Title: Proteins co-purifying with tagged AKAP2 from human HEK293T cells

HEK293T cells were transiently transfected with AKAP2 carrying tandem FLAG and Strep tags, or with the empty tagged vector. Lysates were purified on Strep-Tactin and eluted with desthiobiotin. AKAP2 is an A-kinase anchoring protein: it tethers the regulatory RII subunits of cAMP-dependent protein kinase (PKA), and with them the catalytic subunits, to specific places in the cell. The study proposes that it acts at the primary cilium. Proteins enriched over the empty-vector control are candidate partners of AKAP2.

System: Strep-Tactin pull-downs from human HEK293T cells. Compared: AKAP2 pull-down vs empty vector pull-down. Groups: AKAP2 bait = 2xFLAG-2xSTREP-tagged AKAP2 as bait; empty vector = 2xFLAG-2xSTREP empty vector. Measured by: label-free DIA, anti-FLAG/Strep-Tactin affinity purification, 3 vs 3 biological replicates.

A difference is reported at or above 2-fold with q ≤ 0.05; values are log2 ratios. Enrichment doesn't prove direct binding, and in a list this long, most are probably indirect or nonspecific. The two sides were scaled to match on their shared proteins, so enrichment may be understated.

Of 723 proteins compared, 247 were enriched.

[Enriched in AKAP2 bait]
PALM2AKAP2 (PALM2-AKAP2 fusion protein): +10.1, 3/3 agree; PRKAR2A (cAMP-dependent protein kinase type II-alpha regulatory subunit): +8.4, 3/3 agree; MYH9 (Myosin-9): +7.1, 3/3 agree; KCTD12 (BTB/POZ domain-containing protein KCTD12): +6.8, 3/3 agree; DBN1 (Drebrin): +5.2, 3/3 agree; GRB2 (Growth factor receptor-bound protein 2): +5.2, 3/3 agree; PPP2CA (Serine/threonine-protein phosphatase 2A catalytic subunit alpha isoform): +4.7, 3/3 agree; PPP2R1A (Serine/threonine-protein phosphatase 2A 65 kDa regulatory subunit A alpha isoform): +4.6, 3/3 agree; CAPZB (F-actin-capping protein subunit beta): +4.5, 3/3 agree; PRPS1 (Ribose-phosphate pyrophosphokinase 1): +4.4, 3/3 agree; CAPZA1 (F-actin-capping protein subunit alpha-1): +4.3, 3/3 agree; TPM3 (Tropomyosin alpha-3 chain): +4.2, 3/3 agree; DCAF7 (DDB1- and CUL4-associated factor 7): +4.0, 3/3 agree; MYO6 (Unconventional myosin-VI): +3.9, 3/3 agree; PPP2R2A (Serine/threonine-protein phosphatase 2A 55 kDa regulatory subunit B alpha isoform): +3.8, 3/3 agree; ACTR3 (Actin-related protein 3): +3.7, 3/3 agree; SPTAN1 (Spectrin alpha chain, non-erythrocytic 1): +3.7, 3/3 agree; PLK1 (Serine/threonine-protein kinase PLK1): +3.7, 3/3 agree; RTCB (RNA-splicing ligase RtcB homolog): +3.6, 3/3 agree.
VPS26A (Vacuolar protein sorting-associated protein 26A): +3.5, 3/3 agree; POLDIP2 (Polymerase delta-interacting protein 2): +3.5, 3/3 agree; HAT1 (Histone acetyltransferase type B catalytic subunit): +3.4, 3/3 agree; VPS35 (Vacuolar protein sorting-associated protein 35): +3.4, 3/3 agree; DDX1 (ATP-dependent RNA helicase DDX1): +3.4, 3/3 agree; CSK (Tyrosine-protein kinase CSK): +3.3, 3/3 agree; ACTG1 (Actin, cytoplasmic 2): +3.2, 3/3 agree; SPTBN1 (Spectrin beta chain, non-erythrocytic 1): +3.0, 3/3 agree; FXR1 (RNA-binding protein FXR1): +3.0, 3/3 agree; PYCR3 (Pyrroline-5-carboxylate reductase 3): +3.0, 3/3 agree; TUBA4A (Tubulin alpha-4A chain): +2.9, 3/3 agree; CPVL (Probable serine carboxypeptidase CPVL): +2.8, 3/3 agree; OPA1 (Dynamin-like GTPase OPA1, mitochondrial): +2.8, 3/3 agree; CTPS1 (CTP synthase 1): +2.8, 3/3 agree; MAPK3 (Mitogen-activated protein kinase 3): +2.7, 3/3 agree; WDR6 (tRNA (34-2'-O)-methyltransferase regulator WDR6): +2.7, 3/3 agree; VARS1 (Valine--tRNA ligase): +2.7, 3/3 agree; ALDH18A1 (Delta-1-pyrroline-5-carboxylate synthase): +2.6, 3/3 agree; NUP155 (Nuclear pore complex protein Nup155): +2.6, 3/3 agree.
MAD2L1 (Mitotic spindle assembly checkpoint protein MAD2A): +2.6, 3/3 agree; CLTC (Clathrin heavy chain 1): +2.5, 3/3 agree; ACTR1A (Alpha-centractin): +2.5, 3/3 agree; PRMT5 (Protein arginine N-methyltransferase 5): +2.5, 3/3 agree; CAD (Multifunctional protein CAD): +2.4, 3/3 agree; MYO1C (Unconventional myosin-Ic): +2.4, 3/3 agree; CCT2 (T-complex protein 1 subunit beta): +2.4, 3/3 agree; CSDE1 (Cold shock domain-containing protein E1): +2.3, 3/3 agree; COPA (Coatomer subunit alpha): +2.3, 3/3 agree; RTRAF (RNA transcription, translation and transport factor protein): +2.3, 3/3 agree; CEP170 (Centrosomal protein of 170 kDa): +2.2, 3/3 agree; SEPTIN2 (Septin-2): +2.2, 3/3 agree; DNAJC7 (DnaJ homolog subfamily C member 7): +2.2, 3/3 agree; PTGES3 (Prostaglandin E synthase 3): +2.2, 3/3 agree; CCT6A (T-complex protein 1 subunit zeta): +2.2, 3/3 agree; GNB2 (Guanine nucleotide-binding protein G(I)/G(S)/G(T) subunit beta-2): +2.1, 3/3 agree; AMOT (Angiomotin): +2.1, 3/3 agree; STRAP (Serine-threonine kinase receptor-associated protein): +2.1, 3/3 agree; ACOT9 (Acyl-coenzyme A thioesterase 9, mitochondrial): +2.1, 3/3 agree.
BAG4 (BAG family molecular chaperone regulator 4): +2.1, 3/3 agree; AURKA (Aurora kinase A): +2.1, 3/3 agree; USP9X (Ubiquitin carboxyl-terminal hydrolase 9X): +2.1, 3/3 agree; TUBB (Tubulin beta chain): +2.1, 3/3 agree; SEC23A (Protein transport protein Sec23A): +2.1, 3/3 agree; DDX18 (ATP-dependent RNA helicase DDX18): +2.1, 3/3 agree; EIF3A (Eukaryotic translation initiation factor 3 subunit A): +2.1, 3/3 agree; CCT8 (T-complex protein 1 subunit theta): +2.0, 3/3 agree; TTC4 (Tetratricopeptide repeat protein 4): +2.0, 3/3 agree; HSPH1 (Heat shock protein 105 kDa): +2.0, 3/3 agree; TUBA1C (Tubulin alpha-1C chain): +2.0, 3/3 agree; HSPA1L (Heat shock 70 kDa protein 1-like): +2.0, 3/3 agree; RBBP4 (Histone-binding protein RBBP4): +2.0, 3/3 agree; DNAJA1 (DnaJ homolog subfamily A member 1): +2.0, 3/3 agree; CKAP5 (Cytoskeleton-associated protein 5): +2.0, 3/3 agree; WDR77 (Methylosome protein WDR77): +1.9, 3/3 agree; CCT7 (T-complex protein 1 subunit eta): +1.9, 3/3 agree; CCT5 (T-complex protein 1 subunit epsilon): +1.9, 3/3 agree; CCT4 (T-complex protein 1 subunit delta): +1.9, 3/3 agree.
FLNA (Filamin-A): +1.9, 3/3 agree; RUVBL1 (RuvB-like 1): +1.9, 3/3 agree; HSPA4 (Heat shock 70 kDa protein 4): +1.9, 3/3 agree; IPO9 (Importin-9): +1.9, 3/3 agree; AHCY (Adenosylhomocysteinase): +1.9, 3/3 agree; USP7 (Ubiquitin carboxyl-terminal hydrolase 7): +1.9, 3/3 agree; COPS3 (COP9 signalosome complex subunit 3): +1.9, 3/3 agree; PSMC3 (26S proteasome regulatory subunit 6A): +1.9, 3/3 agree; ASNS (Asparagine synthetase [glutamine-hydrolyzing]): +1.8, 3/3 agree; DARS1 (Aspartate--tRNA ligase, cytoplasmic): +1.8, 3/3 agree; CNBP (CCHC-type zinc finger nucleic acid binding protein): +1.8, 3/3 agree; RRM1 (Ribonucleoside-diphosphate reductase large subunit): +1.8, 3/3 agree; EEF1D (Elongation factor 1-delta): +1.8, 3/3 agree; LARS1 (Leucine--tRNA ligase, cytoplasmic): +1.8, 3/3 agree; TUBB4A (Tubulin beta-4A chain): +1.8, 3/3 agree; MAT2A (S-adenosylmethionine synthase isoform type-2): +1.8, 3/3 agree; RBX1 (E3 ubiquitin-protein ligase RBX1): +1.8, 3/3 agree; NT5DC2 (5'-nucleotidase domain-containing protein 2): +1.7, 3/3 agree; DYNC1H1 (Cytoplasmic dynein 1 heavy chain 1): +1.7, 3/3 agree.
TCP1 (T-complex protein 1 subunit alpha): +1.7, 3/3 agree; POLR2E (DNA-directed RNA polymerases I, II, and III subunit RPABC1): +1.7, 2/2 agree; YWHAQ (14-3-3 protein theta): +1.7, 3/3 agree; PAICS (Bifunctional phosphoribosylaminoimidazole carboxylase/phosphoribosylaminoimidazole succinocarboxamide synthetase): +1.7, 3/3 agree; GNAI3 (Guanine nucleotide-binding protein G(i) subunit alpha-3): +1.6, 3/3 agree; EIF5A (Eukaryotic translation initiation factor 5A-1): +1.6, 3/3 agree; SRM (Spermidine synthase): +1.6, 3/3 agree; IRS4 (Insulin receptor substrate 4): +1.6, 3/3 agree; CCT3 (T-complex protein 1 subunit gamma): +1.6, 3/3 agree; IARS1 (Isoleucine--tRNA ligase, cytoplasmic): +1.6, 3/3 agree; PPP1CB (Serine/threonine-protein phosphatase PP1-beta catalytic subunit): +1.6, 3/3 agree; RUVBL2 (RuvB-like 2): +1.6, 3/3 agree; TUBB4B (Tubulin beta-4B chain): +1.6, 3/3 agree; YWHAE (14-3-3 protein epsilon): +1.6, 3/3 agree; MAP4 (Microtubule-associated protein 4): +1.5, 3/3 agree; RRM2 (Ribonucleoside-diphosphate reductase subunit M2): +1.5, 3/3 agree; EPRS1 (Bifunctional glutamate/proline--tRNA ligase): +1.5, 3/3 agree; GPX4 (Phospholipid hydroperoxide glutathione peroxidase GPX4): +1.5, 3/3 agree; XPOT (Exportin-T): +1.5, 3/3 agree.
TUBB6 (Tubulin beta-6 chain): +1.5, 3/3 agree; TARS2 (Threonine--tRNA ligase, mitochondrial): +1.5, 3/3 agree; DNAJB6 (DnaJ homolog subfamily B member 6): +1.5, 3/3 agree; RPS24 (Small ribosomal subunit protein eS24): +1.5, 3/3 agree; HSPA4L (Heat shock 70 kDa protein 4L): +1.5, 3/3 agree; ACLY (ATP-citrate synthase): +1.5, 3/3 agree; HNRNPF (Heterogeneous nuclear ribonucleoprotein F): +1.4, 3/3 agree; TUBB2A (Tubulin beta-2A chain): +1.4, 3/3 agree; MDN1 (Midasin): +1.4, 3/3 agree; TAGLN2 (Transgelin-2): +1.4, 3/3 agree; KHDRBS1 (KH domain-containing, RNA-binding, signal transduction-associated protein 1): +1.4, 3/3 agree; KARS1 (Lysine--tRNA ligase): +1.4, 3/3 agree; NONO (Non-POU domain-containing octamer-binding protein): +1.4, 3/3 agree; FARSA (Phenylalanine--tRNA ligase alpha subunit): +1.4, 3/3 agree; TP53 (Cellular tumor antigen p53): +1.4, 3/3 agree; RARS1 (Arginine--tRNA ligase, cytoplasmic): +1.4, 3/3 agree; G6PD (Glucose-6-phosphate 1-dehydrogenase): +1.4, 3/3 agree; PRPSAP1 (Phosphoribosyl pyrophosphate synthase-associated protein 1): +1.3, 3/3 agree; RCC2 (Protein RCC2): +1.3, 3/3 agree.
HSPA5 (Endoplasmic reticulum chaperone BiP): +1.3, 3/3 agree; MAPK1 (Mitogen-activated protein kinase 1): +1.3, 3/3 agree; BUB3 (Mitotic checkpoint protein BUB3): +1.3, 3/3 agree; MCM5 (DNA replication licensing factor MCM5): +1.3, 3/3 agree; DNAJA2 (DnaJ homolog subfamily A member 2): +1.3, 3/3 agree; FMR1 (Fragile X messenger ribonucleoprotein 1): +1.3, 3/3 agree; CARM1 (Histone-arginine methyltransferase CARM1): +1.3, 3/3 agree; PCBP1 (Poly(rC)-binding protein 1): +1.3, 3/3 agree; NME1 (Nucleoside diphosphate kinase A): +1.3, 3/3 agree; EEF1G (Elongation factor 1-gamma): +1.3, 3/3 agree; FARSB (Phenylalanine--tRNA ligase beta subunit): +1.3, 3/3 agree; PRPF40A (Pre-mRNA-processing factor 40 homolog A): +1.2, 3/3 agree; PPP1CC (Serine/threonine-protein phosphatase PP1-gamma catalytic subunit): +1.2, 3/3 agree; SLC25A11 (Mitochondrial 2-oxoglutarate/malate carrier protein): +1.2, 3/3 agree; GMPS (GMP synthase [glutamine-hydrolyzing]): +1.2, 3/3 agree; PMPCB (Mitochondrial-processing peptidase subunit beta): +1.2, 3/3 agree; GLO1 (Lactoylglutathione lyase): +1.2, 3/3 agree; UBA1 (Ubiquitin-like modifier-activating enzyme 1): +1.2, 3/3 agree; MAGED1 (Melanoma-associated antigen D1): +1.2, 3/3 agree.
GANAB (Neutral alpha-glucosidase AB): +1.1, 3/3 agree; CDC73 (Parafibromin): +1.1, 3/3 agree; CDC42EP1 (Cdc42 effector protein 1): +1.1, 3/3 agree; HPRT1 (Hypoxanthine-guanine phosphoribosyltransferase): +1.1, 3/3 agree; DDB1 (DNA damage-binding protein 1): +1.1, 3/3 agree; GLUD1 (Glutamate dehydrogenase 1, mitochondrial): +1.1, 3/3 agree; PTER (N-acetyltaurine hydrolase): +1.1, 3/3 agree; TBL3 (Transducin beta-like protein 3): +1.1, 3/3 agree; STAT1 (Signal transducer and activator of transcription 1-alpha/beta): +1.1, 3/3 agree; PSPC1 (Paraspeckle component 1): +1.1, 3/3 agree; UBA52 (Ubiquitin-ribosomal protein eL40 fusion protein): +1.1, 3/3 agree; LANCL2 (LanC-like protein 2): +1.0, 3/3 agree; RAE1 (mRNA export factor RAE1): +1.0, 3/3 agree.

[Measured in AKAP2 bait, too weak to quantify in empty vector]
PRKACA (cAMP-dependent protein kinase catalytic subunit alpha): 3/3 replicates; PDCD10 (Programmed cell death protein 10): 3/3 replicates; STK26 (Serine/threonine-protein kinase 26): 3/3 replicates; STK25 (Serine/threonine-protein kinase 25): 3/3 replicates; STK24 (Serine/threonine-protein kinase 24): 3/3 replicates; FBXW11 (F-box/WD repeat-containing protein 11): 3/3 replicates; LIMA1 (LIM domain and actin-binding protein 1): 3/3 replicates; MYO1B (Unconventional myosin-Ib): 3/3 replicates; TPM1 (Tropomyosin alpha-1 chain): 3/3 replicates; TMOD3 (Tropomodulin-3): 3/3 replicates; MYO1D (Unconventional myosin-Id): 3/3 replicates; TBCCD1 (TBCC domain-containing protein 1): 3/3 replicates; EDC4 (Enhancer of mRNA-decapping protein 4): 3/3 replicates.
PLBD2 (Putative phospholipase B-like 2): 3/3 replicates; LMO7 (LIM domain only protein 7): 3/3 replicates; FLII (Protein flightless-1 homolog): 3/3 replicates; ARPC2 (Actin-related protein 2/3 complex subunit 2): 3/3 replicates; MYO1E (Unconventional myosin-Ie): 3/3 replicates; CAPZA2 (F-actin-capping protein subunit alpha-2): 3/3 replicates; PSMD13 (26S proteasome non-ATPase regulatory subunit 13): 3/3 replicates; PPP2R2D (Serine/threonine-protein phosphatase 2A 55 kDa regulatory subunit B delta isoform): 3/3 replicates; MAP4K4 (Mitogen-activated protein kinase kinase kinase kinase 4): 3/3 replicates; PNMA2 (Paraneoplastic antigen Ma2): 3/3 replicates; PSMC4 (26S proteasome regulatory subunit 6B): 3/3 replicates; COPS4 (COP9 signalosome complex subunit 4): 3/3 replicates; TMOD1 (Tropomodulin-1): 3/3 replicates.
CCNA2 (Cyclin-A2): 3/3 replicates; EFHD2 (EF-hand domain-containing protein D2): 3/3 replicates; BTRC (F-box/WD repeat-containing protein 1A): 3/3 replicates; PFN2 (Profilin-2): 3/3 replicates; PRKAR1B (cAMP-dependent protein kinase type I-beta regulatory subunit): 3/3 replicates; KIF11 (Kinesin-like protein KIF11): 3/3 replicates; HDAC1 (Histone deacetylase 1): 3/3 replicates; UNC45A (Protein unc-45 homolog A): 3/3 replicates; TOLLIP (Toll-interacting protein): 3/3 replicates; MCM6 (DNA replication licensing factor MCM6): 3/3 replicates; RBMXL2 (RNA-binding motif protein, X-linked-like-2): 3/3 replicates; VPS29 (Vacuolar protein sorting-associated protein 29): 3/3 replicates; ARPC5L (Actin-related protein 2/3 complex subunit 5-like protein): 3/3 replicates.
OBSL1 (Obscurin-like protein 1): 3/3 replicates; WDR26 (WD repeat-containing protein 26): 3/3 replicates; TMOD2 (Tropomodulin-2): 3/3 replicates; TRIM9 (E3 ubiquitin-protein ligase TRIM9): 3/3 replicates; IMMT (MICOS complex subunit MIC60): 3/3 replicates; DCTPP1 (dCTP pyrophosphatase 1): 3/3 replicates; PSMD6 (26S proteasome non-ATPase regulatory subunit 6): 3/3 replicates; ELP2 (Elongator complex protein 2): 3/3 replicates; PDP1 ([Pyruvate dehydrogenase [acetyl-transferring]]-phosphatase 1, mitochondrial): 3/3 replicates; NUP133 (Nuclear pore complex protein Nup133): 3/3 replicates; DDX56 (Probable ATP-dependent RNA helicase DDX56): 3/3 replicates; ZW10 (Centromere/kinetochore protein zw10 homolog): 3/3 replicates; AHCYL1 (S-adenosylhomocysteine hydrolase-like protein 1): 3/3 replicates.
BRCC3 (Lys-63-specific deubiquitinase BRCC36): 3/3 replicates; VPS33A (Vacuolar protein sorting-associated protein 33A): 3/3 replicates; BOLA2 (BolA-like protein 2): 3/3 replicates; WDR54 (WD repeat-containing protein 54): 3/3 replicates; ADD1 (Alpha-adducin): 3/3 replicates; COPB2 (Coatomer subunit beta'): 3/3 replicates; NUP205 (Nuclear pore complex protein Nup205): 3/3 replicates; EDC3 (Enhancer of mRNA-decapping protein 3): 3/3 replicates; GIGYF2 (GRB10-interacting GYF protein 2): 3/3 replicates; MAPK9 (Mitogen-activated protein kinase 9): 3/3 replicates; CAPNS1 (Calpain small subunit 1): 3/3 replicates; ECHS1 (Enoyl-CoA hydratase, mitochondrial): 3/3 replicates; ACTN4 (Alpha-actinin-4): 3/3 replicates.
ADD3 (Gamma-adducin): 3/3 replicates; ACTR2 (Actin-related protein 2): 3/3 replicates; FEM1B (Protein fem-1 homolog B): 3/3 replicates; VPS16 (Vacuolar protein sorting-associated protein 16 homolog): 3/3 replicates; OGT (UDP-N-acetylglucosamine--peptide N-acetylglucosaminyltransferase 110 kDa subunit): 3/3 replicates; TARBP1 (tRNA (guanosine(18)-2'-O)-methyltransferase TARBP1): 3/3 replicates; CRKL (Crk-like protein): 3/3 replicates; NEDD8 (Ubiquitin-like protein NEDD8): 3/3 replicates; SMC2 (Structural maintenance of chromosomes protein 2): 3/3 replicates; SMAD2 (Mothers against decapentaplegic homolog 2): 3/3 replicates; NCK2 (Cytoplasmic protein NCK2): 3/3 replicates; ARPC1A (Actin-related protein 2/3 complex subunit 1A): 3/3 replicates; USP10 (Ubiquitin carboxyl-terminal hydrolase 10): 3/3 replicates.
DCTN2 (Dynactin subunit 2): 3/3 replicates; TUBAL3 (Tubulin alpha chain-like 3): 3/3 replicates; SEC24C (Protein transport protein Sec24C): 3/3 replicates; TOM1L2 (TOM1-like protein 2): 3/3 replicates.

The bait is reported as the PALM2-AKAP2 readthrough product because the two share sequence, and the PKA regulatory subunit RIIα and catalytic subunit Cα co-purify with it, as expected for an AKAP. Other co-purifying proteins include PP2A scaffold, catalytic and B55α subunits, the GCKIII kinases STK24, STK25 and STK26 with PDCD10, and many actin-cytoskeleton proteins such as non-muscle myosin IIA, drebrin, capping protein, tropomyosins and spectrins. The bait was overexpressed in HEK293T cells, so some partners may reflect binding at non-physiological levels.